# NEGR1 Neuronal growth regulator 1 in Macaca fascicularis

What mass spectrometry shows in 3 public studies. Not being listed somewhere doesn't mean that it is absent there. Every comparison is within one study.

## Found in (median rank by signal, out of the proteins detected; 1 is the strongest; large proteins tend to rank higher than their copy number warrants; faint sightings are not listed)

  cerebral cortex	no. 560 of 5300 (1 study)
  cerebrospinal fluid	no. 210 of 640 (1 study)
  spinal cord	no. 1300 of 5200 (1 study)

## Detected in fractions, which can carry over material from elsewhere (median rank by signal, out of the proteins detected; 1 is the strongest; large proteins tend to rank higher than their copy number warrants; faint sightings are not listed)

  cerebral cortex, synaptosomes	no. 300 of 7900 (1 study)